cdc48 (Cell division cycle protein 48), Schizosaccharomyces pombe

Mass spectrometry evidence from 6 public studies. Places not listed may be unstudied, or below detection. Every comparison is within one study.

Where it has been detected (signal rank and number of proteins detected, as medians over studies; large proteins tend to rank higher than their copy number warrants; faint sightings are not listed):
* cultured cells [#150 of 1800 (4 studies, 26 to 190)]

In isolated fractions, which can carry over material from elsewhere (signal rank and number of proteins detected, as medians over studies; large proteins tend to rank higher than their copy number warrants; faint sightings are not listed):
* cultured cells, culture medium [#200 of 2800 (1 study)]

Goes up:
* thiamine (4 h, slp1 repression) vs 0 h [fission yeast p41-nmt1:slp1 cells grown in EMM]: 1.5× (n=4)
* thiamine (5 h, slp1 repression) vs 0 h [fission yeast p41-nmt1:slp1 cells grown in EMM]: 1.7× (n=4)
* thiamine (6 h, slp1 repression) vs 0 h [fission yeast p41-nmt1:slp1 cells grown in EMM]: 1.8× (n=4)
* phosphate-free medium for 8 h vs before starvation [Schizosaccharomyces pombe whole-cell lysates]: 1.4×
* phosphate-free medium for 12 h vs before starvation [Schizosaccharomyces pombe whole-cell lysates]: 1.4×